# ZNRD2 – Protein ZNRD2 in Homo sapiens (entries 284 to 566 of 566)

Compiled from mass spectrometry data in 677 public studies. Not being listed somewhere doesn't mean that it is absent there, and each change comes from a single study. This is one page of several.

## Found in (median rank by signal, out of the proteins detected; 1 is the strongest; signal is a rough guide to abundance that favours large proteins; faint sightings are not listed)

- hepatocyte spheroids: no. 2300 of 3700 (1 study)
- HPAC cells: no. 3000 of 6100 (1 study)
- iPSC-derived dopaminergic neurons: no. 3600 of 8800 (1 study)
- MOLT-16 cells: no. 2300 of 3400 (1 study)
- tumor pericytes: no. 2900 of 5600 (1 study)
- colorectal cancer organoid cells: no. 2700 of 4700 (2 studies, 1700 to 3700)
- OCI-AML3 cells: no. 2500 of 4100 (3 studies, 960 to 2900)
- ALL-SIL cells: no. 2300 of 3300 (1 study)
- exocrine pancreas parenchyma: no. 3000 of 5900 (1 study)
- H9 embryonic stem cells: no. 2700 of 4600 (1 study)
- intestinal organoid monolayers (Homo sapiens with microbial community): no. 3100 of 6300 (1 study)
- colon cancer cells: no. 3100 of 6100 (1 study)
- ML-2 cells: no. 3000 of 5800 (1 study)
- SK-MEL-239 cells: no. 2700 of 4700 (1 study)
- bone marrow plasma cells: no. 2500 of 3900 (1 study)
- cultured breast cell line: no. 3300 of 6900 (1 study)
- T cells: no. 2700 of 4600 (2 studies, 1900 to 3500)
- HFFF-TERT fibroblasts (Homo sapiens with Vaccinia virus): no. 3300 of 6900 (2 studies, 2700 to 4000)
- SNU-423 cells: no. 3300 of 6600 (1 study)
- SK-HEP-1 cells: no. 2400 of 3600 (1 study)
- HFFF-TERT fibroblasts (Homo sapiens with human cytomegalovirus): no. 3400 of 7300 (1 study)
- HFFF-TERT fibroblasts: no. 3400 of 6900 (2 studies, 2900 to 3900)
- T-REx-293 cells: no. 3400 of 7100 (2 studies, 2100 to 4700)
- colon goblet cells: no. 3300 of 6800 (1 study)
- PNT1A cells: no. 3000 of 5300 (1 study)
- Hep3B2.1-7 cells: no. 3300 of 6600 (1 study)
- HPNE cells: no. 2900 of 4900 (1 study)
- hESC-derived organoids: no. 3500 of 7200 (1 study)
- A-498 cells: no. 3000 of 5300 (2 studies, 2200 to 3800)
- NT2-D1 cells: no. 2800 of 4800 (1 study)
- SK-N-BE(2) cells (Homo sapiens with Human alphaherpesvirus 3): no. 3100 of 5600 (1 study)
- synovial fibroblasts: no. 3200 of 6000 (1 study)
- DKFZ-BT40 cells: no. 3100 of 5600 (1 study)
- KMS-34 cells: no. 2800 of 4700 (1 study)
- SW480 and SW620 cells: no. 2500 of 3700 (1 study)
- LNCaP AI cells: no. 3400 of 6700 (1 study)
- SiHa cells (Homo sapiens with Human papillomavirus type 16): no. 2600 of 3900 (1 study)
- glioblastoma cells: no. 3900 of 8700 (2 studies, 2700 to 5000)
- left atrium: no. 3000 of 5300 (1 study)
- RPTEC/TERT1 cells: no. 2700 of 4000 (1 study)
- head and neck squamous cell carcinoma tumor: no. 4100 of 9200 (1 study)
- RCC4 cells: no. 3400 of 6300 (1 study)
- dental pulp stem cells: no. 2800 of 4400 (1 study)
- SW1463 cells: no. 3900 of 8600 (1 study)
- urinary bladder: no. 2900 of 4600 (1 study)
- mobilized peripheral blood CD34+ cells: no. 3900 of 8300 (1 study)
- 293T cells: no. 3100 of 5400 (2 studies, 1600 to 4700)
- ChiPS4 cells: no. 2600 of 3900 (1 study)
- K029A cells: no. 3500 of 6600 (1 study)
- COR-L24 cells: no. 4000 of 8500 (1 study)
- hepatocytes: no. 3000 of 4800 (2 studies, 2600 to 3400)
- TT cells: no. 3900 of 8100 (1 study)
- cerebral cortex: no. 3200 of 5500 (2 studies, 2500 to 3900)
- cerebral organoids: no. 3400 of 6100 (3 studies, 2300 to 5300)
- OV81.2 cells: no. 3700 of 7200 (1 study)
- A549 cells (Homo sapiens with Severe acute respiratory syndrome coronavirus 2): no. 3000 of 4500 (3 studies, 2100 to 3300)
- embryoid bodies: no. 3000 of 4700 (1 study)
- ovarian tumor: no. 3800 of 7300 (3 studies, 2000 to 3800)
- interventricular septum: no. 3300 of 5400 (1 study)
- KM12 cells: no. 3700 of 6700 (1 study)
- HT-1080 cells: no. 3600 of 6600 (2 studies, 2400 to 4900)
- gingival fibroblasts (Homo sapiens with Human alphaherpesvirus 1): no. 3200 of 5200 (1 study)
- monocyte-derived macrophages: no. 3400 of 5800 (2 studies, 3000 to 3900)
- 1BR3-hTERT cells: no. 3900 of 7400 (1 study)
- Merkel cell carcinoma xenograft tumor (Homo sapiens with Mus musculus): no. 4700 of 11000 (1 study)
- liver: no. 3300 of 5500 (6 studies, 2200 to 4400)
- SKOV3-IP1 cells: no. 3600 of 6300 (1 study)
- 143B cells: no. 3100 of 4500 (1 study)
- skin: no. 3300 of 5400 (1 study)
- MFM223 and MDA-MB-231 cells: no. 3800 of 6900 (1 study)
- MRC-5 cells: no. 3500 of 5900 (1 study)
- iPSC-derived midbrain dopaminergic neurons: no. 3800 of 6800 (2 studies, 3600 to 4000)
- MRC-5 cells (Homo sapiens with Simian adenovirus Y25 with Severe acute respiratory syndrome coronavirus 2): no. 3500 of 5900 (1 study)
- pelvis: no. 3400 of 5400 (1 study)
- A673 cells: no. 3700 of 6300 (1 study)
- SU.86.86 cells: no. 4100 of 7900 (1 study)
- Caco-2 cells: no. 3900 of 7100 (2 studies, 3600 to 4100)
- THP-1 cells (Homo sapiens with Semliki Forest virus): no. 3300 of 4900 (1 study)
- substantia nigra: no. 3400 of 5200 (1 study)
- iPSC-derived macrophages: no. 4500 of 9100 (1 study)
- low-grade serous ovarian carcinoma cell lines: no. 3400 of 5500 (1 study)
- BE(2)-C cells: no. 4000 of 7400 (1 study)
- foreskin fibroblasts: no. 3200 of 4800 (1 study)
- HFFF2 cells: no. 3800 of 6700 (1 study)
- MOLT-4 cells: no. 3400 of 5000 (1 study)
- right atrium: no. 3500 of 5300 (1 study)
- Huh7 cells (Homo sapiens with Severe acute respiratory syndrome coronavirus 2): no. 3700 of 5900 (2 studies, 2200 to 5300)
- vertebra: no. 3700 of 5700 (1 study)
- liver sinusoidal endothelial cells: no. 4000 of 6800 (1 study)
- Caco-2 cells (Homo sapiens with Severe acute respiratory syndrome coronavirus 2): no. 4200 of 7400 (1 study)
- breast: no. 4200 of 7300 (1 study)
- skull: no. 3500 of 5100 (1 study)
- ovarian clear cell carcinoma cells: no. 3800 of 6100 (1 study)
- cervical squamous cell carcinoma cells: no. 3900 of 6300 (1 study)
- BT-549 cells: no. 4200 of 7000 (1 study)
- A549 cells (Homo sapiens with Simian adenovirus Y25 with Severe acute respiratory syndrome coronavirus 2): no. 4000 of 6400 (1 study)
- left ventricle: no. 3900 of 6100 (2 studies, 3200 to 4600)
- glioma stem cells: no. 4600 of 8500 (2 studies, 4300 to 4900)
- urothelial cells: no. 4400 of 7500 (1 study)
- iPSC-derived myoblasts: no. 3800 of 5700 (1 study)
- urothelial cells (Homo sapiens with BK polyomavirus): no. 4400 of 7500 (1 study)
- myocardium: no. 3900 of 6000 (1 study)
- AML cells: no. 4000 of 6300 (2 studies, 4000 to 4100)
- WM239A cells: no. 4300 of 7200 (1 study)
- vertebra bone marrow: no. 3800 of 5400 (1 study)
- induced neurons: no. 4800 of 8700 (2 studies, 4100 to 5500)
- neural stem cells: no. 4700 of 8400 (2 studies, 3000 to 6500)
- GP2d cells: no. 4100 of 6200 (1 study)
- fibroblasts (Homo sapiens with Murine respirovirus): no. 4500 of 7300 (1 study)
- cortical organoids: no. 4100 of 6100 (1 study)
- Hs 578T cells: no. 4000 of 5800 (1 study)
- cancer cell lines: no. 4500 of 7300 (1 study)
- skin organoid epidermis: no. 4500 of 7100 (1 study)
- renal proximal tubular epithelial cells: no. 4700 of 7500 (1 study)
- PEO1 cells: no. 4300 of 6300 (1 study)
- renal proximal tubular epithelial cells (Homo sapiens with BK polyomavirus): no. 4700 of 7500 (1 study)
- embryonic stem cells: no. 5200 of 9000 (3 studies, 2000 to 5400)
- kidney tubulointerstitium: no. 4600 of 6800 (1 study)
- 293T cells (Homo sapiens with Severe acute respiratory syndrome coronavirus 2): no. 4900 of 7600 (1 study)
- synovial membrane: no. 4700 of 7000 (1 study)
- CD34+ hematopoietic stem/progenitor cells: no. 4700 of 7000 (1 study)
- peripheral blood mononuclear cells: no. 4600 of 6600 (1 study)
- LM2 cells: no. 4900 of 7400 (1 study)
- prefrontal cortex: no. 5400 of 8500 (1 study)
- PSN1 cells: no. 5600 of 8900 (1 study)
- valve interstitial cells: no. 5200 of 7600 (1 study)
- iPSC-derived retinal pigment epithelium: no. 5300 of 7600 (1 study)
- MEL202 R625G-DEG cells: no. 5500 of 7900 (1 study)

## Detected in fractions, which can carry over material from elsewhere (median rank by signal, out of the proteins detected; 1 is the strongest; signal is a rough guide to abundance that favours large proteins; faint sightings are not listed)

- T-47D cells, extracellular vesicles: no. 110 of 690 (1 study)
- IMR-90 cells, insoluble fraction: no. 730 of 7300 (1 study)
- HEK293 cells, polysome fractions 9-10: no. 640 of 2900 (1 study)
- IMR-90 cells, soluble fraction: no. 1000 of 7100 (1 study)
- HEK293 cells, polysome fractions 11-20: no. 660 of 2300 (1 study)
- BLaER1 cells, chromatin: no. 1100 of 4800 (1 study)
- HEK293F cells, cytoplasm: no. 1600 of 5700 (1 study)
- engineered vascular tissue, soluble extract: no. 2200 of 8100 (1 study)

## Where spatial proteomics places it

- cytosol: U2OS cells, SGBS preadipocytes, A549 cells
- cytoplasm: liver

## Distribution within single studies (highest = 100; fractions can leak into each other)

- autonomic ganglia cancer cell lines 100, haematopoietic and lymphoid cancer cell lines 91, ovary cancer cell lines 78, upper aerodigestive tract cancer cell lines 73, down to biliary tract cancer cell lines 23
- SD-1 cells 100, PLB-985 cells 89, Mono-Mac-6 cells 89, KG-1a cells 76, down to MOLM-13 cells 15
- A375 cells 100, G-361 cells 59, SK-MEL-1 cells 49, RPMI-7951 cells 49, down to SH-4 cells 42
- A3 cells 100, TANOUE cells 92, KARPAS-45 cells 75, MOLT-4 cells 74, down to COG-LL-394h cells 25
- HLE cells 100, SNU-387 cells 64, PH5CH hepatocytes 51, Hep3B cells 44, down to SNU-182 cells 6
- SK-MEL-147 cells 100, NCI-H1975 cells 86, BLM cells 59, MCF7 cells 44, down to NCI-H2030 cells 21
- Panc 10.05 cells 100, AsPC-1 cells 91, PANC-1 cells 55, SW1990 cells 55, down to HPAC cells 38
- HLE cells 100, SNU-387 cells 64, PH5CH cells 51, PH5CH-LTm cells 47, down to SNU-182 cells 6
- PANC-1 cells 100, PANC-1 and stellate cell co-culture 86, pancreatic stellate cells 19
- NIH:OVCAR-3 cells 100, JHOC-5 cells 73, ES-2 cells 66, CaOV3 cells 58, down to A2780 cells 20

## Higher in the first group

- PeS-9 (4 µM, 48 h) vs DMSO vehicle, in human 22Rv1 prostate cancer cells: 1.6× (n=3)
- NS1 G184R vs NS1 G184 virus (dsRNA-binding mutant, F103/M106 background), in human A549 cells: quantified only in dsRBD mutant FM G184R (n=6)
- 3D culture vs 2D adherent culture, control shGFP cells, in human A673 Ewing sarcoma cells: 1.4× (n=3)
- EBV infection (2 days) vs uninfected, in primary B cells isolated from human peripheral blood and cultured: 3.1× (n=3)
- EBV infection (4 days) vs uninfected, in primary B cells isolated from human peripheral blood and cultured: 3.4× (n=3)
- EBV infection (7 days) vs uninfected, in primary B cells isolated from human peripheral blood and cultured: 2.5× (n=3)
- EBV infection (14 days) vs uninfected, in primary B cells isolated from human peripheral blood and cultured: 2.4× (n=3)
- EBV infection (28 days) vs uninfected, in primary B cells isolated from human peripheral blood and cultured: 2.5× (n=3)
- triple-negative breast tumor vs matched adjacent non-tumor tissue, in surgically resected breast tissue from patients with triple-negative breast cancer: 1.5× (n=9)
- 5 µM FRB56 vs untreated, in patient-derived GNS166 glioma stem cells cultured as adherent neural stem cell cultures: 1.6× (n=4)
- BRG1 knockout after 8 months vs early time point, in human HCT116 colorectal cancer cells: 1.5× (n=2)
- auxin-induced UPF1 depletion (24 h) vs DMSO, in human HCT116 cells with auxin-inducible degron-tagged UPF1: 1.8× (n=4)
- MRPS31 knockout vs wild type, in human HEK293 cells: 1.7× (n=4)
- ATP5MG-tFT vs ILE-Deg-tFT expression, in human HEK293 Flp-In T-REx cells: 1.6× (n=4)
- dengue virus 2 infection vs mock, in empty-vector control cells, in human Huh7.5 hepatoma cells transduced with lentivirus: quantified only in control DENV (n=5)
- Inflachromene (5 days) vs untreated, in proliferative early-passage human IMR90 lung fibroblasts: 1.5× (n=3)
- iPSC 201B7 vs parental dermal fibroblasts, in human induced pluripotent stem cells 201B7 vs human dermal fibroblasts HDF1388 in culture: 1.7× (n=3)
- lesional vs non-lesional skin of psoriasis patients, in laser-microdissected inner epidermis (excluding stratum corneum) of human skin biopsies: 1.7× (n=8)
- chronic BRAF-inhibitor resistant vs parental, both DMSO-treated, in human K029A melanoma cells: 2.6× (n=3)
- differentiation day 3 (72 h) vs proliferating myoblasts (day -1), in immortalized human KM155C25 skeletal muscle satellite cells: 1.3× (n=3)
- differentiation day 4 (96 h) vs proliferating myoblasts (day -1), in immortalized human KM155C25 skeletal muscle satellite cells: 1.4× (n=3)
- hepatocellular carcinoma tumor vs adjacent non-tumor tissue, in liver tissue from patients with hepatocellular carcinoma: 1.8× (n=124)
- stimulation (anti-CD3/CD28, IL-12, IL-18, 18 h) vs IL-2 only, in IL-2 expanded human MAIT cells isolated from blood and cultured: 1.8× (n=4)
- TGF-β1 (10 days) vs untreated, in human MCF10A cells: 1.3× (n=2)
- day 10 vs day 1 of differentiation, with IGF1, in primary human myotubes differentiated in culture from skeletal muscle myoblasts in serum-free medium: 1.9× (n=4)
- doxycycline-induced CDS2 knockout vs DMSO vehicle, in human OMM2.5 uveal melanoma cells expressing Cas9 with a doxycycline-inducible CDS2 sgRNA: 1.3× (n=3)
- JWJ-01-306 (5 days) vs DMSO, in human pancreatic ductal adenocarcinoma cells: 2.4× (n=3)
- sotorasib plus JWJ-01-306 vs sotorasib alone (5 days), in human pancreatic ductal adenocarcinoma cells: 2× (n=3)
- 12 h after enzymatic dissociation vs undissociated monolayer, in human induced pluripotent stem cell-derived retinal pigment epithelium monolayers: 1.4× (n=3)
- 48 h after enzymatic dissociation vs undissociated monolayer, in human induced pluripotent stem cell-derived retinal pigment epithelium monolayers: 1.6× (n=3)
- 10 µM TBBPA vs DMSO (8 days), in in vitro differentiated human SGBS adipocytes: 1.9× (n=4)
- 10 µM TBBPS vs DMSO (8 days), in in vitro differentiated human SGBS adipocytes: 2.1× (n=4)
- 10 µM TCBPA vs DMSO (8 days), in in vitro differentiated human SGBS adipocytes: 1.9× (n=4)
- FT671 vs DMSO, undifferentiated, in human SH-SY5Y neuroblastoma cells: 1.7× (n=3)
- CPSF6 knockdown vs non-silencing control, both at 37 °C, in human U-2 OS osteosarcoma cells: quantified only in CPSF6 KD 37 °C (n=4)
- etoposide-resistant WERI-ETOR vs parental WERI-RB1, in human WERI-RB1 retinoblastoma cells: 1.6× (n=5)

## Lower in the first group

- 22Rv1 prostate cancer cells vs benign RWPE-1 cells, both in MEM, in human 22Rv1 prostate cancer cells vs human RWPE-1 benign prostate epithelial cells: 1.9× (n=3)
- RTCB knockout vs non-targeting control, both pre-treated with interferon alpha, in human A549 lung adenocarcinoma cells pre-treated with interferon alpha: 1.6× (n=4)
- TGS1 knockdown vs control shRNA, in human acute myeloid leukaemia cells: 2.1× (n=3)
- 24 h after induction vs uninduced, both DMSO vehicle, in chromatin fraction of human BLaER1 cells: 1.7× (n=3)
- Alzheimer's disease (Braak 4-6) vs non-demented controls (Braak 0-3), in frontal cortex tissue homogenates from human donors: 1.8× (n=30)
- cerebral amyloid angiopathy vs non-demented controls (Braak 0-3), in frontal cortex tissue homogenates from human donors: quantified only in Control (n=5)
- chloroquine vs untreated, in human Hap1 cells: 1.9× (n=2)
- gefitinib-resistant HCC827/GR vs parental HCC827, in human HCC827 lung adenocarcinoma cells: 1.9× (n=3)
- CSC-enriched spheroids in serum-free 3D culture vs adherent parental cells in serum-containing medium, in human HCT116 colorectal cancer cells: 2.1× (n=3)
- chronic heat stress 39 °C for 1 day vs 37 °C, wild type, in human HEK293T cells: 1.5× (n=3)
- NDUFB10 knockout vs wild type, in human HEK293T cells: 2.3× (n=3)
- 14 days on 2D polystyrene vs day 0, in CD34-positive hematopoietic stem cells from mobilized peripheral blood of healthy donors, expanded in vitro: 1.5× (n=4)
- simvastatin (25 µM, 48 h) vs vehicle control, in human HepG2 cells: quantified only in control (n=3, technical repeats)
- sodium butyrate (0.5 mM, 5 days) vs undifferentiated, in human HL-60 clone 15 cells: 1.7× (n=4)
- sodium butyrate plus IL-5 (5 days) vs undifferentiated, in human HL-60 clone 15 cells: 1.6× (n=4)
- miR-940 overexpression vs control pre-miR transfection, in human HT-1080 fibrosarcoma cells: 2.2× (n=4)
- serum starvation (0.01% FBS, 1 day) vs complete medium, in proliferative early-passage human IMR90 lung fibroblasts: 1.5× (n=3)
- Ngn2-induced neurons (18 days) vs hiPSCs, in human hiPSC-derived Ngn2-induced neurons vs human hiPSCs: 2.9× (n=2)
- day 1 vs day 0 of neuronal differentiation, in H9 human embryonic stem cells differentiating into induced neurons by NGN2 induction: 1.9× (n=2)
- day 2 vs day 0 of neuronal differentiation, in H9 human embryonic stem cells differentiating into induced neurons by NGN2 induction: 3.1× (n=2)
- day 4 vs day 0 of neuronal differentiation, in H9 human embryonic stem cells differentiating into induced neurons by NGN2 induction: 4.1× (n=2)
- day 6 vs day 0 of neuronal differentiation, in H9 human embryonic stem cells differentiating into induced neurons by NGN2 induction: 5.2× (n=2); this study has 3 more such comparisons
- day 7 of neuronal induction vs undifferentiated iPSCs, in human iPSC-derived cells carrying doxycycline-inducible NGN2, cultured feeder-free: 2.9× (n=3)
- day 14 of neuronal induction vs undifferentiated iPSCs, in human iPSC-derived cells carrying doxycycline-inducible NGN2, cultured feeder-free: 3.5× (n=3)
- day 3 vs day 0 of doxycycline-induced NGN3 differentiation, in human NGN3-inducible iPSC-derived neurons (NGN3m line) differentiated in culture: 1.6× (n=3)
- day 5 vs day 0 of doxycycline-induced NGN3 differentiation, in human NGN3-inducible iPSC-derived neurons (NGN3m line) differentiated in culture: 2.3× (n=3)
- day 4 of differentiation vs day 0 iPSCs, in human Ff-I01 iPSCs differentiated into hepatocyte-like cells in 2D culture: 1.5× (n=2)
- day 7 of differentiation vs day 0 iPSCs, in human Ff-I01 iPSCs differentiated into hepatocyte-like cells in 2D culture: 2.2× (n=3)
- day 9 of differentiation vs day 0 iPSCs, in human Ff-I01 iPSCs differentiated into hepatocyte-like cells in 2D culture: 2.4× (n=3)
- day 11 of differentiation vs day 0 iPSCs, in human Ff-I01 iPSCs differentiated into hepatocyte-like cells in 2D culture: 2.5× (n=3); this study has 2 more such comparisons
- 100 nM CG-428 (2 h) vs DMSO, in human KM-12 colorectal cancer cells: 1.8× (n=3)
- day 15 of differentiation vs day 0, wild type, in human LUHMES cells differentiated towards neurons in culture: 3.1× (n=3)
- palbociclib (7 days) vs DMSO, in serum-containing medium, in human MDA-MB-231 breast cancer cells: 1.5× (n=2)
- DOT1L inhibitor plus EZH2 inhibitor vs DMSO, in human OCI-Ly8 diffuse large B cell lymphoma cells: 1.6× (n=4)
- RMC-7977 (168 h) vs DMSO, in human PANC-1 pancreatic cancer cells: 1.5× (n=3)
- 500 nM brequinar (7 days) vs DMSO, in human PaTu-8902 pancreatic cancer cells: 2× (n=3)
- 5 uM brequinar (7 days) vs DMSO, in human PaTu-8902 pancreatic cancer cells: 1.4× (n=3)
- day 3 vs day 0 of neuronal induction, 2D culture, in human ReNcell neural stem cells differentiated into neurons: 1.7× (n=2)
- day 8 vs day 0 of neuronal induction, 2D culture, in human ReNcell neural stem cells differentiated into neurons: 1.4× (n=2)
- day 18 vs day 0 of neuronal induction, 3D culture, in human ReNcell neural stem cells differentiated into neurons: 1.7× (n=2)
- palbociclib 6 days vs 2 days, in human RPE1 cells arrested in G1 with palbociclib: 1.5× (n=3)
- palbociclib alone (enlarged) vs palbociclib plus Torin1 for 6 days, in human RPE1 cells arrested in G1 with palbociclib: 1.6× (n=3)
- differentiated vs undifferentiated, wild type, in human SH-SY5Y neuroblastoma cells: 1.5× (n=3)
- retinoic acid in 10% FBS for 6 days vs undifferentiated, in human SH-SY5Y neuroblastoma cells: 1.8× (n=3)
- hypoxia vs normoxia, both at pH 7.4, in human SW1222 colorectal cancer cells: 3.9× (n=3)
- SW620 vs SW480 cells, in human SW620 colorectal adenocarcinoma cells vs human SW480 colorectal adenocarcinoma cells: 1.3× (n=3)
- 2-bromopalmitate vs DMSO vehicle, in PMA-differentiated human THP-1 macrophages stimulated with LPS and IFNγ for 3 h: 1.9× (n=3)
- PMA-differentiated M0 macrophages vs undifferentiated THP-1 monocytes, in PMA-differentiated human THP-1 macrophages vs human THP-1 cells: 1.8× (n=3)
- 2% DMSO vs N2B27 medium without DMSO, in human naive pluripotent stem cells differentiated in 2D culture toward trophectoderm: 1.9×
- prostratin vs untreated, in human U1 promonocytic cells latently infected with HIV-1: 1.3× (n=3)
- temozolomide for 6 days vs untreated, in human U251 glioblastoma cells under continuous temozolomide treatment: 1.6× (n=5)
- prostratin vs untreated, in human U937 promonocytic cells: 1.3× (n=3)
- DON vs untreated, in human U937 promonocytic cells: 1.4× (n=3)

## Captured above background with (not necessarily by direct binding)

- PPAT antibody vs IgG control, in PPAT co-immunoprecipitations from human MTHFD1 K56R cells vs IgG co-immunoprecipitations from human MTHFD1 K56R cells: quantified only in PPAT IP, NUDT5 WT (n=3)
- GSE1-V5 pull-down vs untagged control pull-down, both etoposide-treated, in anti-V5 pull-downs from human HAP1 cells: 2.2× (n=3)
- APEX2-ULK1 vs APEX2 alone, both with non-targeting siRNA, in APEX2 proximity-labelling streptavidin pull-downs from human HEK293 Flp-In T-REx cells: 6.5× (n=3)
- APEX2-ULK1 vs APEX2 alone, both with FIP200 siRNA, in APEX2 proximity-labelling streptavidin pull-downs from human HEK293 Flp-In T-REx cells: 3.2× (n=3)
- Drp1 nanotrap D63 pull-down vs GFP-Trap control, in anti-Drp1 nanotrap and GFP-Trap pull-downs from soluble lysates of human HEK293 cells: 2.9× (n=3)
- YAP1 antibody IP in parental cells vs YAP1 antibody IP in YAP1 knockout cells, in endogenous immunopurifications from human HEK293A cells: 2.6× (n=3)
- anti-CCT3 IP vs mock IgG IP, cytoplasmic fraction, in pull-downs from the cytoplasmic fraction of DSP-crosslinked human HEK293-F cells: 41× (n=4)
- anti-TOMM20 antibody vs control IgG, in antibody-guided proximity-labeling pull-downs from human HEK293T cells: 5.1× (n=3)
- HA-GABARAP-L2 WT pull-down vs HA-only control, in anti-HA pull-downs from human HEK293T cells: quantified only in GABARAP-L2 WT (n=3)
- Strep-tagged ubiquitin pull-down vs empty beads, in Strep-Tactin pull-downs from human HEK293T whole cell extract: 8× (n=3)
- GFP-TRIB3 pull-down vs GFP alone, in anti-GFP pull-downs from human HEK293T cells transiently expressing GFP-fusion proteins: 8.3× (n=3)
- GFP-TRIB3 C-terminal deletion pull-down vs GFP alone, in anti-GFP pull-downs from human HEK293T cells transiently expressing GFP-fusion proteins: 15× (n=3)
- GFP-TRIB2 pull-down vs GFP alone, in anti-GFP pull-downs from human HEK293T cells transiently expressing GFP-fusion proteins: 3.5× (n=3)
- APEX2-SEC24A vs APEX2 alone, in parental cells, in human 293T cells expressing APEX2 alone or APEX2-tagged ER exit site components: quantified only in PAR SEC24A (n=4)
- APEX2-SEC12 vs APEX2 alone, in TECPR2 mutant cells, in human 293T cells expressing APEX2 alone or APEX2-tagged ER exit site components: quantified only in MUT SEC12 (n=4)
- APEX2-SEC16A vs APEX2 alone, in TECPR2 mutant cells, in human 293T cells expressing APEX2 alone or APEX2-tagged ER exit site components: quantified only in MUT SEC16A (n=4)
- APEX2-SEC23A vs APEX2 alone, in TECPR2 mutant cells, in human 293T cells expressing APEX2 alone or APEX2-tagged ER exit site components: quantified only in MUT SEC23A (n=4); this study has 2 more such comparisons
- PSMA4-BirA* pull-down vs BirA* alone, in streptavidin pull-downs from human HEK293T (Flp-In T-REx 293) cells with tetracycline-induced expression of the biotin ligase BirA*, grown with biotin: 3.9× (n=4)
- PSMC2-BirA* pull-down vs BirA* alone, in streptavidin pull-downs from human HEK293T (Flp-In T-REx 293) cells with tetracycline-induced expression of the biotin ligase BirA*, grown with biotin: 3.9× (n=4)
- APEX2-HspB2 with equimolar HspB3 vs APEX2-NLS control, in streptavidin pull-downs of biotinylated proteins from human HEK293T cells: 3.8× (n=2)
- Af1521 beads vs empty beads, with wild-type PARP14 expressed, in Af1521 macrodomain pull-downs from human HEK293T cells expressing YFP-PARP14 vs empty control-bead pull-downs from human HEK293T cells expressing YFP-PARP14: quantified only in WT Af1521 (n=5, technical repeats)
- Af1521 beads vs empty beads, with macrodomain 1 mutant PARP14 expressed, in Af1521 macrodomain pull-downs from human HEK293T cells expressing YFP-PARP14 vs empty control-bead pull-downs from human HEK293T cells expressing YFP-PARP14: quantified only in MD1 Af1521 (n=5, technical repeats)
- V5-CT45 pull-down vs V5 alone, in anti-V5 pull-downs from human OVCAR5 ovarian cancer cells: quantified only in OVCAR5 V5-CT45 (n=3)
- TwinStrep-CCT1 pull-down vs mock translation, in StrepTactin pull-downs from in vitro translation reactions in rabbit reticulocyte lysate: quantified only in CCT1 bait (n=3)
- TwinStrep-CCT2 pull-down vs mock translation, in StrepTactin pull-downs from in vitro translation reactions in rabbit reticulocyte lysate: quantified only in CCT2 bait (n=3)
- TwinStrep-CCT3 pull-down vs mock translation, in StrepTactin pull-downs from in vitro translation reactions in rabbit reticulocyte lysate: quantified only in CCT3 bait (n=3)
- TwinStrep-CCT3 vs 3xFLAG-CCT3, StrepTactin pull-downs, in StrepTactin pull-downs from in vitro translation reactions in rabbit reticulocyte lysate: quantified only in CCT3 bait (n=3); this study has 4 more such comparisons
- anti-ZNF768 antibody pull-down vs anti-Pes1 control antibody pull-down, in anti-immunoprecipitates from human U2OS cells: quantified only in U2OS ZNF768 IP (n=3)

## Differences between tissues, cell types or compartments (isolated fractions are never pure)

- primary adipocytes vs stromal vascular fraction, in Homo sapiens: 2.6× higher (n=7)
- foreskin fibroblasts vs H9 embryonic stem cells, in Homo sapiens: 1.4× higher (n=3)
- hepatic stellate cells vs hepatocytes, in Homo sapiens: 3.6× lower (n=3)
- HepG2 cells vs PH5CH hepatocytes, in Homo sapiens: 4.3× lower (n=3)
- Huh-7 Lunet hepatoma cells vs HEK293 cells, in Homo sapiens: 2.1× lower (n=4)
- hiPS cells vs HEK293 cells, both carrying inducible KRAB-dCas9, in Homo sapiens: 2.2× lower (n=3)
- KURAMOCHI vs NIHOVCAR3 cells, in Homo sapiens: 2× lower (n=6)
- islets vs exocrine tissue, non-pregnant, in Homo sapiens: 2× lower (n=6)
- SCC-25 cells vs HSC-6 cells, in Homo sapiens: 2.9× lower (n=3)
- whole adipose tissue vs stromal vascular fraction, in Homo sapiens: 2.1× higher (n=7)

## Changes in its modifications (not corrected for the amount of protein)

- S103 phosphorylation (O60232): 10% serum (10 min) vs untreated, in human BT-474 cells: 10× higher (n=4)
- S103 phosphorylation (O60232): 10% serum (10 min) vs untreated, in human cardiac myocytes (HCM) in culture: 6.3× higher (n=4)
- S103 phosphorylation (O60232): 10% serum (10 min) vs untreated, in human DLD-1 cells: 14× higher (n=4)
- S103 phosphorylation (O60232): 10% serum (10 min) vs untreated, in human HaCaT cells: 15× higher (n=4)
- S12 phosphorylation (O60232): vvDD-IL2 vaccinia virus infection vs mock, in human PANC-1 pancreatic carcinoma cells: 1.8× higher (n=4)
- Y69 phosphotyrosine (O60232): BTK L528W vs wild-type BTK, both DMSO-treated, in human TMD8 lymphoma cells expressing BTK: 2× lower (n=2)
- Y69 phosphotyrosine (O60232): pirtobrutinib vs DMSO in wild-type BTK cells, in human TMD8 lymphoma cells expressing BTK: 1.7× lower (n=2)
- Y69 phosphotyrosine (O60232): pirtobrutinib vs DMSO in BTK L528W cells, in human TMD8 lymphoma cells expressing BTK: 2.3× lower (n=3)